Title: Mus musculus Dhdds – Dehydrodolichyl diphosphate synthase complex subunit Dhdds

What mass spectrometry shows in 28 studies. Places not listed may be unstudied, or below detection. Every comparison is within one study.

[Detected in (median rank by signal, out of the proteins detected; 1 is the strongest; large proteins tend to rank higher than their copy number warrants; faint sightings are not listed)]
- kidney glomerulus	rank 2800 of 8800 (1 study)
- colon epithelial cells	rank 3400 of 7700 (1 study)
- colon epithelium (Mus musculus with Citrobacter rodentium)	rank 3200 of 6300 (1 study)
- kidney tubules	rank 3100 of 6100 (2 studies, 2700 to 3500)
- activated CD4+ T cells	rank 2900 of 4800 (1 study)
- B16-F10 cells	rank 4100 of 7400 (1 study)
- MIN6 cells	rank 4400 of 8300 (1 study)
- kidney	rank 4100 of 7000 (4 studies, 3400 to 4600)
- NSC-34 cells	rank 3900 of 6300 (1 study)
- N9 microglia	rank 3900 of 6300 (1 study)
- liver	rank 4600 of 7900 (2 studies, 3300 to 6000)
- IMG microglial cells	rank 4800 of 8300 (1 study)
- pancreas	rank 4800 of 7900 (1 study)
- brain	rank 5900 of 11000 (1 study)
- CD8+ T cells	rank 5100 of 7700 (1 study)
- embryonic fibroblasts	rank 6200 of 9000 (1 study)

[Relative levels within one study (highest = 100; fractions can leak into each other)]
- kidney 100, brain 56, liver 52

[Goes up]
- splenic follicular B cells from mice, sorted and activated in culture with anti-IgM and IL-4 for 24 h | Myc knockout vs control | 1.9× (n=3)
- primary B cells from mouse lymph nodes | activated vs naive | 44× (n=3)
- CD19+ B cells sorted from lymph nodes of adult C57BL/6 mice | LPS and IL-4 (24 h) vs naive | 18× (n=3)
- splenic CD23+ B cells from mice, purified and stimulated in vitro | TLR9 ligand added vs none, in wild-type B cells stimulated with anti-IgM and anti-CD40 | 1.6× (n=4)
- splenic CD23+ B cells from mice, purified and stimulated in vitro | TLR9 ligand added vs none, in Rock1 knockout B cells stimulated with anti-IgM and anti-CD40 | 1.5× (n=4)
- B cells purified from lymph nodes of adult C57BL/6 mice | anti-CD40 + IL-4 (40 h) vs naive | 26× (n=3)
- B cells purified from lymph nodes of adult C57BL/6 mice | anti-IgM (40 h) vs naive | 11× (n=3)
- B cells purified from lymph nodes of adult C57BL/6 mice | anti-IgM + anti-CD40 (40 h) vs naive | 22× (n=3)
- B cells purified from lymph nodes of adult C57BL/6 mice | anti-IgM + anti-CD40 + IL-4 (40 h) vs naive | 24× (n=3)
- B cells purified from lymph nodes of adult C57BL/6 mice | anti-IgM + IL-4 (40 h) vs naive | 25× (n=3)
- primary CD4+ T cells from mice transduced with an empty vector | CD3/CD28 activation for 24 h vs non-stimulated, empty vector | 1.6× (n=4)
- primary CD4+ T cells from mice transduced with an empty vector | CD3/CD28 activation for 48 h vs non-stimulated, empty vector | 1.8× (n=4)
- CD8+ T cells from wild-type mice | CD3/CD28 stimulation for 48 h vs not stimulated, Foxk1 knockout | quantified only in KO 48 h (n=4)
- EpCAM+ colonic epithelial cells sorted from distal colon of C57BL/6 mice | wild-type C. rodentium-attached cells (6 dpi) vs uninfected | 2.3× (n=3)
- EpCAM+ colonic epithelial cells sorted from distal colon of C57BL/6 mice | CRM12 C. rodentium-attached cells (6 dpi) vs uninfected | 2.3× (n=3)
- intestinal epithelial cells isolated from the colon of mice | wild-type Citrobacter rodentium infection vs uninfected | 1.8× (n=2)
- liver of mice | CDAHFD vs regular chow | 1.6× (n=6)
- liver of male C57BL/6 mice | CCl4 vs olive oil control | 1.4× (n=3)
- liver of mice | high-fat diet vs normal chow diet | 1.6× (n=8)

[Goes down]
- in vitro activated cytotoxic T lymphocytes from mouse, maintained in IL-2 | Usp30 knockout vs wild type, both restimulated with anti-CD3 for 4.5 h plus cycloheximide | 3.3× (n=4)
- in vitro activated cytotoxic T lymphocytes from mouse, maintained in IL-2 | cycloheximide vs none, during 4.5 h anti-CD3 restimulation, Usp30 knockout | 2.2× (n=4)
- liver of male C57BL/6 mice | NPLC0393 vs no NPLC0393, both with CCl4 | 1.4× (n=3)
- oocyte-like cells (mini-oocytes) induced in culture from mouse embryonic stem cells vs fully grown oocytes collected from ovaries of mice | 4F mini-oocytes (day 21) vs in vivo fully grown oocytes | 3.9× (n=3)

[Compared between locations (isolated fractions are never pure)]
- Mus musculus | kidney vs brain | 1.8× higher (n=2)